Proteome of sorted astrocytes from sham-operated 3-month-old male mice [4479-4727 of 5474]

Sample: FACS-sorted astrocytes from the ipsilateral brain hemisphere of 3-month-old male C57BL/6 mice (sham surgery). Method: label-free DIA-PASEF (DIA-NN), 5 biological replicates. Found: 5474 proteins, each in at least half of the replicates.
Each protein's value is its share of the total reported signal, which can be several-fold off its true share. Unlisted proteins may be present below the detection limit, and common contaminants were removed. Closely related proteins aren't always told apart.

| rank | gene name | accession | amount (ppm) | found in |
| --- | --- | --- | --- | --- |
| 4479 | Tasor | Q69ZR9 | 16 | 5/5 |
| 4480 | Znf687 | Q9D2D7 | 16 | 5/5 |
| 4481 | Tmem38b | Q9DAV9 | 16 | 4/5 |
| 4482 | Osbpl9 | A2A8Z1 | 16 | 5/5 |
| 4483 | Gmeb1 | Q9JL60 | 16 | 5/5 |
| 4484 | Q8WUR0 | Q8WUR0 | 16 | 5/5 |
| 4485 | Spag1 | Q80ZX8 | 16 | 5/5 |
| 4486 | Micu1 | Q8VCX5 | 16 | 5/5 |
| 4487 | Btaf1 | E9QAE3 | 16 | 5/5 |
| 4488 | Dnaaf9 | Q7TT23 | 16 | 5/5 |
| 4489 | Cyth1 | Q9QX11 | 16 | 4/5 |
| 4490 | Heatr3 | Q8BQM4 | 16 | 5/5 |
| 4491 | H2-D1 | P01899 | 16 | 3/5 |
| 4492 | Tfeb | Q9R210 | 16 | 4/5 |
| 4493 | Gramd4 | Q8CB44 | 16 | 5/5 |
| 4494 | Inmt | P40936 | 16 | 5/5 |
| 4495 | Nbn | Q9R207 | 16 | 5/5 |
| 4496 | Snx30 | Q8CE50 | 16 | 5/5 |
| 4497 | Pitpnm2 | Q6ZPQ6 | 16 | 5/5 |
| 4498 | Zng1 | Q8VEH6 | 16 | 4/5 |
| 4499 | Cfap57 | Q9D180 | 16 | 3/5 |
| 4500 | Ank3 | G5E8K5 | 16 | 3/5 |
| 4501 | Fcsk | Q7TMC8 | 16 | 5/5 |
| 4502 | Cul4a | Q3TCH7 | 16 | 5/5 |
| 4503 | Mast4 | Q811L6 | 16 | 5/5 |
| 4504 | Tapbp | Q9R233 | 16 | 5/5 |
| 4505 | Tdrd7 | Q8K1H1 | 16 | 5/5 |
| 4506 | Sms | P97355 | 16 | 5/5 |
| 4507 | Coq10a | A0A1W2P7G5 | 16 | 4/5 |
| 4508 | Cpne6 | Q9Z140 | 16 | 5/5 |
| 4509 | Mcc | E9PWI3 | 16 | 5/5 |
| 4510 | Washc5 | Q8C2E7 | 16 | 5/5 |
| 4511 | Spg21 | Q9CQC8 | 16 | 4/5 |
| 4512 | Fen1 | P39749 | 16 | 5/5 |
| 4513 | Virma | A2AIV2 | 16 | 4/5 |
| 4514 | Ca3 | P16015 | 16 | 4/5 |
| 4515 | Nipa1 | Q8BHK1 | 16 | 4/5 |
| 4516 | Ift52 | Q62559 | 16 | 3/5 |
| 4517 | Exosc2 | Q8VBV3 | 16 | 5/5 |
| 4518 | Tusc2 | Q9WVF8 | 16 | 5/5 |
| 4519 | Ankrd40 | Q5SUE8 | 16 | 5/5 |
| 4520 | Cep350 | E9Q309 | 16 | 4/5 |
| 4521 | Cox20 | Q9D7J4 | 16 | 5/5 |
| 4522 | Ago3 | Q8CJF9 | 16 | 4/5 |
| 4523 | Dnajc28 | Q8VCE1 | 16 | 4/5 |
| 4524 | Acot6 | Q32Q92 | 16 | 5/5 |
| 4525 | Thap11 | Q9JJD0 | 16 | 5/5 |
| 4526 | Vhl | P40338 | 16 | 4/5 |
| 4527 | Ppcs | Q8VDG5 | 16 | 5/5 |
| 4528 | Vps13d | B1ART1 | 16 | 5/5 |
| 4529 | Timm17b | Q9Z0V7 | 16 | 5/5 |
| 4530 | Map4k5 | Q8BPM2 | 16 | 5/5 |
| 4531 | Yeats2 | Q3TUF7 | 16 | 5/5 |
| 4532 | Kdm5a | Q3UXZ9 | 16 | 5/5 |
| 4533 | Pik3r1 | P26450 | 16 | 5/5 |
| 4534 | Sec23b | Q9D662 | 16 | 5/5 |
| 4535 | Herc4 | Q6PAV2 | 16 | 5/5 |
| 4536 | Rtkn | Q8C6B2 | 16 | 5/5 |
| 4537 | Atf7ip | Q7TT18 | 16 | 5/5 |
| 4538 | Dpy19l1 | A6X919 | 16 | 4/5 |
| 4539 | Ttpa | Q8BWP5 | 16 | 5/5 |
| 4540 | Mtmr2 | Q9Z2D1 | 16 | 5/5 |
| 4541 | Edem3 | Q2HXL6 | 16 | 5/5 |
| 4542 | Ddx20 | Q9JJY4 | 16 | 5/5 |
| 4543 | Znf592 | Q8BHZ4 | 16 | 4/5 |
| 4544 | Pgap1 | Q3UUQ7 | 16 | 5/5 |
| 4545 | Arfip2 | Q8K221 | 16 | 4/5 |
| 4546 | Ap1s1 | P61967 | 16 | 5/5 |
| 4547 | Arhgef1 | Q61210 | 16 | 5/5 |
| 4548 | Tnip1 | Q9WUU8 | 16 | 4/5 |
| 4549 | Cisd3 | B1AR13 | 16 | 3/5 |
| 4550 | Ergic2 | Q9CR89 | 16 | 5/5 |
| 4551 | Mtmr10 | Q7TPM9 | 16 | 5/5 |
| 4552 | Igf2r | Q07113 | 16 | 4/5 |
| 4553 | Cog6 | Q8R3I3 | 16 | 4/5 |
| 4554 | Cyb5d2 | Q5SSH8 | 16 | 5/5 |
| 4555 | Spen | Q62504 | 16 | 5/5 |
| 4556 | Gng3 | P63216 | 16 | 5/5 |
| 4557 | Osbpl2 | Q8BX94 | 16 | 5/5 |
| 4558 | Meaf6 | Q2VPQ9 | 16 | 5/5 |
| 4559 | Olig1 | Q9JKN5 | 16 | 5/5 |
| 4560 | Dnajc19 | Q9CQV7 | 16 | 4/5 |
| 4561 | Med14 | A2ABV5 | 16 | 5/5 |
| 4562 | Micall1 | Q8BGT6 | 16 | 4/5 |
| 4563 | Katnal1 | Q8K0T4 | 16 | 4/5 |
| 4564 | Polr3c | Q9D483 | 16 | 5/5 |
| 4565 | Pin4 | Q9CWW6 | 16 | 5/5 |
| 4566 | Cpne2 | P59108 | 16 | 5/5 |
| 4567 | Malsu1 | Q9CWV0 | 16 | 5/5 |
| 4568 | Hapln1 | Q9QUP5 | 16 | 5/5 |
| 4569 | Coil | Q5SU73 | 15 | 5/5 |
| 4570 | Sall3 | Q62255 | 15 | 5/5 |
| 4571 | Otulin | Q3UCV8 | 15 | 5/5 |
| 4572 | Med13 | Q5SWW4 | 15 | 5/5 |
| 4573 | Nol8 | Q3UHX0 | 15 | 5/5 |
| 4574 | Rbm33 | Q9CXK9 | 15 | 5/5 |
| 4575 | Stard5 | Q9EPQ7 | 15 | 5/5 |
| 4576 | Parvb | Q9ES46 | 15 | 4/5 |
| 4577 | Fam114a2 | Q8VE88 | 15 | 4/5 |
| 4578 | Mrps31 | Q61733 | 15 | 4/5 |
| 4579 | Adh1 | P00329 | 15 | 4/5 |
| 4580 | Acy3 | Q91XE4 | 15 | 5/5 |
| 4581 | Mt-Cyb | P00158 | 15 | 4/5 |
| 4582 | Commd5 | Q8R395 | 15 | 5/5 |
| 4583 | Tdrd3 | Q91W18 | 15 | 5/5 |
| 4584 | Mrpl11 | Q9CQF0 | 15 | 5/5 |
| 4585 | Tax1bp1 | Q3UKC1 | 15 | 5/5 |
| 4586 | Hbs1l | Q69ZS7 | 15 | 5/5 |
| 4587 | Cc2d1a | Q8K1A6 | 15 | 5/5 |
| 4588 | Iqsec1 | Q8R0S2 | 15 | 5/5 |
| 4589 | Nat10 | Q8K224 | 15 | 5/5 |
| 4590 | Dido1 | Q8C9B9 | 15 | 5/5 |
| 4591 | Parp12 | Q8BZ20 | 15 | 5/5 |
| 4592 | Ube2z | Q3UE37 | 15 | 4/5 |
| 4593 | Celsr3 | Q91ZI0 | 15 | 4/5 |
| 4594 | Ehhadh | Q9DBM2 | 15 | 5/5 |
| 4595 | Csnk1d | Q9DC28 | 15 | 3/5 |
| 4596 | Bloc1s4 | Q8VED2 | 15 | 5/5 |
| 4597 | Nme9 | A0A1L1SUL6 | 15 | 3/5 |
| 4598 | Mup2 | P11589 | 15 | 5/5 |
| 4599 | Pes1 | Q9EQ61 | 15 | 5/5 |
| 4600 | Exosc6 | Q8BTW3 | 15 | 5/5 |
| 4601 | Asdurf | A0A494BB10 | 15 | 5/5 |
| 4602 | Aif1 | O70200 | 15 | 4/5 |
| 4603 | Lsm5 | P62322 | 15 | 5/5 |
| 4604 | Rab11fip4 | Q8BQP8 | 15 | 5/5 |
| 4605 | Snx33 | Q4VAA7 | 15 | 3/5 |
| 4606 | Dnmt1 | P13864 | 15 | 4/5 |
| 4607 | Sema4b | Q62179 | 15 | 4/5 |
| 4608 | Gdap1l1 | Q8VE33 | 15 | 5/5 |
| 4609 | Diaph2 | O70566 | 15 | 5/5 |
| 4610 | Plekha1 | Q8BUL6 | 15 | 5/5 |
| 4611 | Gmeb2 | P58929 | 15 | 4/5 |
| 4612 | Capns2 | Q9D7J7 | 15 | 3/5 |
| 4613 | Gpalpp1 | Q69ZC8 | 15 | 5/5 |
| 4614 | Sfswap | Q3USH5 | 15 | 5/5 |
| 4615 | Skic2 | Q6NZR5 | 15 | 5/5 |
| 4616 | Slc38a10 | Q5I012 | 15 | 5/5 |
| 4617 | Dnlz | Q9D113 | 15 | 5/5 |
| 4618 | Glmp | Q9JHJ3 | 15 | 4/5 |
| 4619 | Mrps15 | Q9DC71 | 15 | 5/5 |
| 4620 | Lurap1 | Q9D6I9 | 15 | 5/5 |
| 4621 | Taf7 | Q9R1C0 | 15 | 3/5 |
| 4622 | Trim32 | Q8CH72 | 15 | 5/5 |
| 4623 | Eipr1 | Q8K0G5 | 15 | 4/5 |
| 4624 | Dnai2 | A2AC93 | 15 | 4/5 |
| 4625 | Rfx4 | Q7TNK1 | 15 | 3/5 |
| 4626 | Cwf19l1 | Q8CI33 | 15 | 4/5 |
| 4627 | Apoc1 | P34928 | 15 | 4/5 |
| 4628 | Numb | Q9QZS3 | 15 | 3/5 |
| 4629 | Ddx27 | Q921N6 | 15 | 4/5 |
| 4630 | Mospd1 | Q8VEL0 | 15 | 5/5 |
| 4631 | Gtf2e1 | Q9D0D5 | 15 | 5/5 |
| 4632 | Foxk2 | Q3UCQ1 | 15 | 5/5 |
| 4633 | Emg1 | O35130 | 15 | 4/5 |
| 4634 | Lysmd1 | Q9D0E3 | 15 | 5/5 |
| 4635 | Flad1 | Q8R123 | 15 | 5/5 |
| 4636 | Taf6 | Q62311 | 15 | 5/5 |
| 4637 | Ctdsp1 | P58466 | 15 | 5/5 |
| 4638 | Plekhf1 | Q3TB82 | 15 | 5/5 |
| 4639 | Frmd8 | Q3UFK8 | 15 | 5/5 |
| 4640 | Znf143 | O70230 | 15 | 4/5 |
| 4641 | Pnpla6 | Q3TRM4 | 15 | 5/5 |
| 4642 | Rgs20 | Q9QZB1 | 15 | 3/5 |
| 4643 | Apbb1 | Q9QXJ1 | 15 | 5/5 |
| 4644 | Rrp9 | Q91WM3 | 15 | 5/5 |
| 4645 | Ccser2 | Q3UHI0 | 15 | 5/5 |
| 4646 | Suds3 | Q8BR65 | 15 | 3/5 |
| 4647 | Sox6 | P40645 | 15 | 5/5 |
| 4648 | Prkab1 | Q9R078 | 15 | 5/5 |
| 4649 | Sdr39u1 | Q5M8N4 | 15 | 5/5 |
| 4650 | Ccdc85a | Q5SP85 | 15 | 5/5 |
| 4651 | Nle1 | Q8VEJ4 | 15 | 5/5 |
| 4652 | Pom121 | Q8K3Z9 | 15 | 5/5 |
| 4653 | Dera | Q91YP3 | 15 | 3/5 |
| 4654 | Man1a2 | P39098 | 15 | 5/5 |
| 4655 | Hk2 | O08528 | 15 | 3/5 |
| 4656 | Tulp3 | O88413 | 15 | 4/5 |
| 4657 | Zc3h18 | Q0P678 | 15 | 5/5 |
| 4658 | Rabgap1l | A6H6A9 | 15 | 5/5 |
| 4659 | Gjc3 | Q921C1 | 15 | 3/5 |
| 4660 | Ugt1a6 | Q64435 | 15 | 4/5 |
| 4661 | Limk2 | O54785 | 15 | 4/5 |
| 4662 | Ipo4 | Q8VI75 | 15 | 4/5 |
| 4663 | Sbf2 | E9PXF8 | 15 | 5/5 |
| 4664 | Tifa | Q793I8 | 15 | 5/5 |
| 4665 | Csnk1e | Q9JMK2 | 15 | 5/5 |
| 4666 | Ilrun | Q3TT38 | 15 | 3/5 |
| 4667 | Actr6 | Q9D864 | 15 | 4/5 |
| 4668 | Ntmt1 | Q8R2U4 | 15 | 3/5 |
| 4669 | Man2c1 | Q91W89 | 15 | 5/5 |
| 4670 | Tia1 | P52912 | 15 | 5/5 |
| 4671 | Arhgap26 | Q6ZQ82 | 15 | 4/5 |
| 4672 | Birc6 | O88738 | 15 | 5/5 |
| 4673 | Nova2 | A0A1W2P872 | 14 | 4/5 |
| 4674 | Tle3 | Q08122 | 14 | 5/5 |
| 4675 | Fahd2a | Q3TC72 | 14 | 3/5 |
| 4676 | Sec24a | Q3U2P1 | 14 | 5/5 |
| 4677 | Bcar3 | Q9QZK2 | 14 | 5/5 |
| 4678 | Camk1d | Q8BW96 | 14 | 3/5 |
| 4679 | Tchp | Q3TVW5 | 14 | 5/5 |
| 4680 | Slc33a1 | Q99J27 | 14 | 4/5 |
| 4681 | Pym1 | Q8CHP5 | 14 | 5/5 |
| 4682 | Mef2a | Q60929 | 14 | 5/5 |
| 4683 | Usp40 | Q8BWR4 | 14 | 4/5 |
| 4684 | Pelo | Q80X73 | 14 | 4/5 |
| 4685 | Pdcd11 | Q6NS46 | 14 | 5/5 |
| 4686 | Pomgnt1 | Q91X88 | 14 | 4/5 |
| 4687 | Vldlr | P98156 | 14 | 4/5 |
| 4688 | Tmem168 | Q91VX9 | 14 | 5/5 |
| 4689 | Tmem242 | Q8VCR3 | 14 | 4/5 |
| 4690 | C1galt1 | Q9JJ06 | 14 | 5/5 |
| 4691 | Terf2 | O35144 | 14 | 5/5 |
| 4692 | Fam20a | Q8CID3 | 14 | 4/5 |
| 4693 | Nfrkb | Q6PIJ4 | 14 | 3/5 |
| 4694 | Pgs1 | Q8BHF7 | 14 | 5/5 |
| 4695 | Kat7 | Q5SVQ0 | 14 | 5/5 |
| 4696 | Fam219a | Q9D772 | 14 | 5/5 |
| 4697 | Brd9 | Q3UQU0 | 14 | 5/5 |
| 4698 | Prnp | P04925 | 14 | 3/5 |
| 4699 | Pi4k2a | Q2TBE6 | 14 | 5/5 |
| 4700 | Slc2a3 | P32037 | 14 | 5/5 |
| 4701 | Paxx | Q8K0Y7 | 14 | 4/5 |
| 4702 | Eefsec | Q9JHW4 | 14 | 5/5 |
| 4703 | Rnpc3 | Q3UZ01 | 14 | 3/5 |
| 4704 | Pars2 | Q8CFI5 | 14 | 5/5 |
| 4705 | Smcr8 | Q3UMB5 | 14 | 4/5 |
| 4706 | Nop16 | Q9CPT5 | 14 | 4/5 |
| 4707 | Uros | P51163 | 14 | 5/5 |
| 4708 | Fmn2 | Q9JL04 | 14 | 4/5 |
| 4709 | Ift81 | O35594 | 14 | 3/5 |
| 4710 | Rab22a | P35285 | 14 | 5/5 |
| 4711 | Zfp36l2 | P23949 | 14 | 5/5 |
| 4712 | Ryr2 | E9Q401 | 14 | 4/5 |
| 4713 | Kcnab2 | P62482 | 14 | 5/5 |
| 4714 | Wipf2 | Q6PEV3 | 14 | 5/5 |
| 4715 | Spin1 | Q61142 | 14 | 5/5 |
| 4716 | Ddx50 | Q99MJ9 | 14 | 5/5 |
| 4717 | Wdr75 | Q3U821 | 14 | 5/5 |
| 4718 | Phf24 | Q80TL4 | 14 | 5/5 |
| 4719 | Lrrc40 | Q9CRC8 | 14 | 5/5 |
| 4720 | Ints3 | Q7TPD0 | 14 | 4/5 |
| 4721 | Spock2 | Q9ER58 | 14 | 4/5 |
| 4722 | Nfkb1 | P25799 | 14 | 5/5 |
| 4723 | Pdf | S4R2K0 | 14 | 4/5 |
| 4724 | Nckipsd | Q9ESJ4 | 14 | 5/5 |
| 4725 | Tpgs1 | Q99MS8 | 14 | 5/5 |
| 4726 | Evi5 | P97366 | 14 | 5/5 |
| 4727 | S1pr1 | O08530 | 14 | 3/5 |